## Sus scrofa Ecm29 proteasome adaptor and scaffold (ECPAS)

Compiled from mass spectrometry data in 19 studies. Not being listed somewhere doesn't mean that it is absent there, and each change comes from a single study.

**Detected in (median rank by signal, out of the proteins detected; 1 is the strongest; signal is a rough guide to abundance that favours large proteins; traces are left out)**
pituitary gland	no. 880 of 6400 (1 study)
skeletal muscle	no. 720 of 3000 (1 study)
stomach fundus	no. 810 of 2400 (1 study)
anterior pituitary cells	no. 1600 of 6400 (1 study)
pancreatic ductal organoids	no. 1900 of 8300 (1 study)
IPEC-J2 cells (Sus scrofa with Salmonella enterica)	no. 980 of 2100 (1 study)
heart left ventricle	no. 1300 of 3500 (1 study)
heart	no. 850 of 1400 (1 study)
jejunum (Sus scrofa domesticus with Porcine epidemic diarrhea virus)	no. 820 of 1300 (1 study)
longissimus dorsi muscle	no. 1700 of 5100 (1 study)
caudate nucleus	no. 1700 of 5100 (1 study)
jejunum	no. 1400 of 3500 (1 study)
distal colon	no. 1500 of 3200 (1 study)
proximal colon	no. 1600 of 3500 (1 study)
vocal fold	no. 1100 of 1600 (1 study)
kidney	no. 1600 of 3300 (1 study)
ileum	no. 1600 of 3300 (1 study)
pancreas	no. 2300 of 6500 (2 studies, 1900 to 2700)
cerebral cortex	no. 2000 of 4600 (1 study)
IPEC-J2 cells	no. 1400 of 2000 (1 study)
lung	no. 2400 of 6100 (1 study)
lung lower lobe	no. 1700 of 3200 (1 study)
lung upper lobe	no. 1700 of 2900 (1 study)
duodenum	no. 1900 of 3500 (1 study)
endometrium	no. 2500 of 5100 (1 study)
cecum	no. 2100 of 3500 (1 study)
liver	no. 2800 of 5600 (1 study)

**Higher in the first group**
6 months vs 0 months old, small-body Lijiang pigs — longissimus dorsi muscle of small-body Lijiang pigs — 1.7× (n=3)